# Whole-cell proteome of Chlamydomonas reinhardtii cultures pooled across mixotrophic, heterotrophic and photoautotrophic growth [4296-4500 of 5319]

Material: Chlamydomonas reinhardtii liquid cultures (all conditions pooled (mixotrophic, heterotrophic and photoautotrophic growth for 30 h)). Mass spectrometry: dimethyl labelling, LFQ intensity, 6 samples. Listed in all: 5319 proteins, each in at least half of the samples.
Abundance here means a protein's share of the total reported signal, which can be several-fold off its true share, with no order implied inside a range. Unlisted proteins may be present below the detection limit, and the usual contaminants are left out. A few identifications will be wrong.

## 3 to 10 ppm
* CHLRE_01g012300v5, Nudix hydrolase domain-containing protein
* CHLRE_01g013250v5, Uncharacterized protein
* CHLRE_01g015550v5, HpcH/HpaI aldolase/citrate lyase domain-containing protein
* CHLRE_01g017500v5, SBDS
* CHLRE_01g021150v5, tRNA (uracil(54)-C(5))-methyltransferase
* CHLRE_01g021650v5, Uncharacterized protein
* CHLRE_01g033091v5, Diphthine--ammonia ligase
* CHLRE_01g036200v5, Protein phosphatase
* CHLRE_01g037100v5, Protein kinase domain-containing protein
* CHLRE_01g039850v5, Carbohydrate kinase PfkB domain-containing protein
* CHLRE_01g048100v5, Uncharacterized protein
* CHLRE_01g058521v5, GDP-Man:Man(3)GlcNAc(2)-PP-Dol alpha-1,2-mannosyltransferase
* CHLRE_02g073250v5, TFIIS central domain-containing protein
* CHLRE_02g073850v5, Uncharacterized protein
* CHLRE_02g078226v5, Uncharacterized protein
* CHLRE_02g078700v5, JmjC domain-containing protein
* CHLRE_02g089850v5, FACT complex subunit SSRP1
* CHLRE_02g092451v5, Uncharacterized protein
* CHLRE_02g092950v5, Uncharacterized protein
* CHLRE_02g099200v5, Symplekin
* CHLRE_02g101050v5, Uncharacterized protein
* CHLRE_02g104300v5, PI3K/PI4K catalytic domain-containing protein
* CHLRE_02g106750v5, Small ribosomal subunit protein uS9c
* CHLRE_02g109900v5, Uncharacterized protein
* CHLRE_02g110450v5, Uncharacterized protein
* CHLRE_02g144251v5, Nucleotide-diphospho-sugar transferase domain-containing protein
* CHLRE_02g145231v5, Protein MAK16 homolog
* CHLRE_02g147050v5, Flagellar associated protein
* CHLRE_02g147700v5, Amidohydrolase-related domain-containing protein
* CHLRE_03g151400v5, ABC transporter domain-containing protein
* CHLRE_03g152900v5, Calcineurin-like phosphoesterase domain-containing protein
* CHLRE_03g154300v5, Flagellar associated protein
* CHLRE_03g154500v5, Vacuolar fusion protein MON1 homolog
* CHLRE_03g156850v5, Guanylate cyclase domain-containing protein
* CHLRE_03g162400v5, TOG domain-containing protein
* CHLRE_03g162750v5, RRM domain-containing protein
* CHLRE_03g162950v5, CCDC81 HU domain-containing protein
* CHLRE_03g174900v5, SAM domain-containing protein
* CHLRE_03g175850v5, DNA-(apurinic or apyrimidinic site) endonuclease
* CHLRE_03g176200v5, Uncharacterized protein
* CHLRE_03g176350v5, Plastid lipid-associated protein/fibrillin conserved domain-containing protein
* CHLRE_03g176800v5, Folylpolyglutamate synthase
* CHLRE_03g182100v5, Uncharacterized protein
* CHLRE_03g188650v5, Plastid lipid-associated protein/fibrillin conserved domain-containing protein
* CHLRE_03g189050v5, Glycoprotein endo-alpha-1,2-mannosidase-like protein
* CHLRE_03g189100v5, PH domain-containing protein
* CHLRE_03g190200v5, Uncharacterized protein
* CHLRE_03g191250v5, Uncharacterized protein
* CHLRE_03g194300v5, Phytoene synthase
* CHLRE_03g203730v5, Protease Do-like PDZ domain-containing protein
* CHLRE_03g204100v5, EGF-like domain-containing protein
* CHLRE_03g210961v5, Uncharacterized protein
* CHLRE_04g220300v5, Uncharacterized protein
* CHLRE_04g220600v5, Uncharacterized protein
* CHLRE_04g230144v5, serine C-palmitoyltransferase
* CHLRE_05g234850v5, ubiquitinyl hydrolase 1
* CHLRE_05g235500v5, Kinesin motor domain-containing protein
* CHLRE_05g235700v5, Saposin B-type domain-containing protein
* CHLRE_05g242178v5, glycerophosphodiester phosphodiesterase
* CHLRE_05g246000v5, Uncharacterized protein
* CHLRE_05g247550v5, Glutathione S-transferase
* CHLRE_06g249900v5, adenylate kinase
* CHLRE_06g259650v5, Calcineurin-like phosphoesterase domain-containing protein
* CHLRE_06g267600v5, Uncharacterized protein
* CHLRE_06g278101v5, Serine racemase
* CHLRE_06g278142v5, Uncharacterized protein
* CHLRE_06g278261v5, Uncharacterized protein
* CHLRE_06g279100v5, Protein dpy-30 homolog
* CHLRE_06g292400v5, Uncharacterized protein
* CHLRE_06g303600v5, Uncharacterized protein
* CHLRE_06g303650v5, SUI1 domain-containing protein
* CHLRE_06g304750v5, Arf-GAP domain-containing protein
* CHLRE_06g307350v5, Arf-GAP domain-containing protein
* CHLRE_06g308100v5, Uncharacterized protein
* CHLRE_06g311450v5, Uncharacterized protein
* CHLRE_07g313143v5, Uncharacterized protein
* CHLRE_07g314550v5, tRNA (guanine-N(7)-)-methyltransferase
* CHLRE_07g323500v5, Nucleotide exchange factor Fes1 domain-containing protein
* CHLRE_07g325700v5, SNF2 N-terminal domain-containing protein
* CHLRE_07g326250v5, Uncharacterized protein
* CHLRE_07g328750v5, Uncharacterized protein
* CHLRE_07g329800v5, Heat shock factor binding protein
* CHLRE_07g329850v5, Protein kinase domain-containing protein
* CHLRE_07g334600v5, Uncharacterized protein
* CHLRE_07g338250v5, YbaK/aminoacyl-tRNA synthetase-associated domain-containing protein
* CHLRE_07g338300v5, Fibronectin type-III domain-containing protein
* CHLRE_07g345300v5, UDP-N-acetylglucosamine diphosphorylase
* CHLRE_07g346418v5, SET domain-containing protein
* CHLRE_07g354100v5, Elongator complex protein 3
* CHLRE_08g369300v5, procollagen-proline 4-dioxygenase
* CHLRE_08g375850v5, Uncharacterized protein
* CHLRE_08g378650v5, Ureidoglycolate hydrolase
* CHLRE_08g385250v5, Uncharacterized protein
* CHLRE_09g389578v5, PsbP C-terminal domain-containing protein
* CHLRE_09g390430v5, FHA domain-containing protein
* CHLRE_09g391838v5, Fungal lipase-type domain-containing protein
* CHLRE_09g394139v5, Uncharacterized protein
* CHLRE_09g399073v5, SGNH hydrolase-type esterase domain-containing protein
* CHLRE_09g400000v5, DDT domain-containing protein
* CHLRE_09g400550v5, Uncharacterized protein
* CHLRE_09g401330v5, Uncharacterized protein
* CHLRE_09g404400v5, Histone deacetylase complex subunit SAP18
* CHLRE_09g406416v5, Uncharacterized protein
* CHLRE_09g407650v5, Uncharacterized protein
* CHLRE_09g408000v5, Uncharacterized protein
* CHLRE_09g414850v5, Amine oxidase domain-containing protein
* CHLRE_09g417250v5, EGF-like domain-containing protein
* CHLRE_10g422050v5, RING-type domain-containing protein
* CHLRE_10g423400v5, tRNA-dihydrouridine(47) synthase [NAD(P)(+)]
* CHLRE_10g426250v5, Pre-rRNA-processing protein TSR2
* CHLRE_10g427750v5, Kinesin-like protein
* CHLRE_10g432450v5, Uncharacterized protein
* CHLRE_10g432650v5, m7GpppX diphosphatase
* CHLRE_10g434250v5, Mitochondrial inner membrane translocase
* CHLRE_10g434800v5, Uncharacterized protein
* CHLRE_10g440200v5, Structural maintenance of chromosomes protein 5
* CHLRE_10g442250v5, Uncharacterized protein
* CHLRE_10g444750v5, Uncharacterized protein
* CHLRE_10g450550v5, Rieske domain-containing protein
* CHLRE_10g452600v5, rRNA-processing protein EFG1
* CHLRE_10g460600v5, PPIase cyclophilin-type domain-containing protein
* CHLRE_11g467524v5, Uridine diphosphate glucose pyrophosphatase NUDT14
* CHLRE_11g467527v5, sterol 22-desaturase
* CHLRE_11g467544v5, isopentenyl-diphosphate Delta-isomerase
* CHLRE_11g467560v5, Dynein axonemal assembly factor 4
* CHLRE_11g467599v5, Uncharacterized protein
* CHLRE_11g467678v5, histidine kinase
* CHLRE_11g467745v5, Uncharacterized protein
* CHLRE_11g467757v5, Uncharacterized protein
* CHLRE_11g478850v5, Plastid lipid-associated protein/fibrillin conserved domain-containing protein
* CHLRE_11g480650v5, Uncharacterized protein
* CHLRE_12g497400v5, Uncharacterized protein
* CHLRE_12g498050v5, Cleavage and polyadenylation specificity factor
* CHLRE_12g508200v5, KRR-R motif-containing protein 1
* CHLRE_12g509550v5, Phosphodiesterase
* CHLRE_12g513800v5, Ubiquitin-like domain-containing protein
* CHLRE_12g519000v5, phosphoribosylanthranilate isomerase
* CHLRE_12g520800v5, Uncharacterized protein
* CHLRE_12g521450v5, ATP-dependent Clp protease proteolytic subunit
* CHLRE_12g522150v5, Uncharacterized protein
* CHLRE_12g524700v5, Pyrimidine 5-nucleotidase
* CHLRE_12g539850v5, Uncharacterized protein
* CHLRE_12g540051v5, Transmembrane protein 186
* CHLRE_12g540450v5, Uncharacterized protein
* CHLRE_12g545101v5, xanthine dehydrogenase
* CHLRE_12g545850v5, Uncharacterized protein
* CHLRE_12g549500v5, Thioredoxin domain-containing protein
* CHLRE_12g550750v5, Succinate dehydrogenase assembly factor 2, mitochondrial
* CHLRE_12g559950v5, 2Fe-2S ferredoxin
* CHLRE_13g566200v5, C3H1-type domain-containing protein
* CHLRE_13g568200v5, Nucleotide-diphospho-sugar transferase domain-containing protein
* CHLRE_13g568450v5, Kinesin motor domain-containing protein
* CHLRE_13g575600v5, Uncharacterized protein
* CHLRE_13g580500v5, NECAP PHear domain-containing protein
* CHLRE_13g580650v5, Serine/threonine-protein phosphatase 2A activator
* CHLRE_13g580900v5, Serine/threonine-protein kinase RIO1
* CHLRE_13g583250v5, Uncharacterized protein
* CHLRE_13g585350v5, Thioredoxin domain-containing protein
* CHLRE_13g605050v5, MMS19 nucleotide excision repair protein
* CHLRE_13g607900v5, Uncharacterized protein
* CHLRE_14g613134v5, Rubisco LSMT substrate-binding domain-containing protein
* CHLRE_14g613200v5, CobW C-terminal domain-containing protein
* CHLRE_14g614500v5, BTB domain-containing protein
* CHLRE_14g614950v5, Uncharacterized protein
* CHLRE_14g617600v5, Protease Do-like PDZ domain-containing protein
* CHLRE_14g617800v5, Choline transporter-like protein
* CHLRE_14g620150v5, Peptidase M48 domain-containing protein
* CHLRE_14g624850v5, Uncharacterized protein
* CHLRE_14g630150v5, RING-type domain-containing protein
* CHLRE_14g631200v5, IC97/Casc1 N-terminal domain-containing protein
* CHLRE_15g637100v5, Ubiquilin
* CHLRE_16g647534v5, Thioredoxin domain-containing protein
* CHLRE_16g647602v5, SAM-dependent MTase RsmB/NOP-type domain-containing protein
* CHLRE_16g656650v5, Uncharacterized protein
* CHLRE_16g657800v5, Carotenoid oxygenase
* CHLRE_16g661450v5, Core Histone H2A/H2B/H3 domain-containing protein
* CHLRE_16g663800v5, Sugar phosphate transporter domain-containing protein
* CHLRE_16g675861v5, Small ubiquitin-related modifier
* CHLRE_16g677700v5, Nucleoporin NSP1-like C-terminal domain-containing protein
* CHLRE_16g677900v5, Uncharacterized protein
* CHLRE_16g679300v5, Uncharacterized protein
* CHLRE_16g683200v5, Uncharacterized protein
* CHLRE_16g686500v5, Acid phosphatase
* CHLRE_16g686650v5, E3 UFM1-protein ligase 1 homolog
* CHLRE_16g686900v5, DUF1754-domain-containing protein
* CHLRE_16g688450v5, Uncharacterized protein
* CHLRE_16g688800v5, Uncharacterized protein
* CHLRE_16g690300v5, PDZ domain-containing protein
* CHLRE_16g690767v5, FAD dependent oxidoreductase domain-containing protein
* CHLRE_16g695500v5, Molybdate-anion transporter
* CHLRE_16g695850v5, Uncharacterized protein
* CHLRE_17g697624v5, Uncharacterized protein
* CHLRE_17g699150v5, Uncharacterized protein
* CHLRE_17g707300v5, Phospholipid/glycerol acyltransferase domain-containing protein
* CHLRE_17g712900v5, Uncharacterized protein
* CHLRE_17g724700v5, Rieske domain-containing protein
* CHLRE_17g738350v5, Phospholipid/glycerol acyltransferase domain-containing protein
* CHLRE_17g741550v5, Cwf19-like C-terminal domain-containing protein
* CHLRE_17g744547v5, Uncharacterized protein
* CHLRE_17g745297v5, Uncharacterized protein
* CLPT3, ATP-dependent Clp protease ATP-binding subunit CLPT3, chloroplastic
* Cre04.g222750.t1.1
* Cre06.g252300.t1.2
* Cre06.g306350.t1.2
* SLT2, Sodium/sulfate cotransporter 2